## PE P-20:1_22:6

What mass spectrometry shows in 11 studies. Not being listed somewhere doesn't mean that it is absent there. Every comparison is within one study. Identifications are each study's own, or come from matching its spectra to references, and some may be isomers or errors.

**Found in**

* blood plasma (Mus musculus) [3 studies]
* heart (Mus musculus) [2 studies]
* brain (Mus musculus) [2 studies]
* subcutaneous adipose tissue (Homo sapiens) [1 study]
* visceral adipose tissue (Homo sapiens) [1 study]
* blood plasma (Homo sapiens) [1 study]
* HT-1080 cells (Homo sapiens) [1 study]
* kidney (Mus musculus) [1 study]
* heart ventricle (Mus musculus) [1 study]
* liver (Mus musculus) [1 study]

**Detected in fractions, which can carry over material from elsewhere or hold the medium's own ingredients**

* heart, mitochondria (Mus musculus) [1 study]
* kidney cortex, mitochondria (Rattus norvegicus) [1 study]

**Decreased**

* blood plasma of 26-week-old female mice; alkylglycerol diet vs standard chow, in non-transgenic mice: 3.1-fold (n=11)
* ventricles of 26-week-old female mice; alkylglycerol diet vs standard chow, in non-transgenic mice: 1.7-fold (n=11)
* ventricles of 26-week-old male mice; alkylglycerol diet vs standard chow, in non-transgenic mice: 1.7-fold (n=7)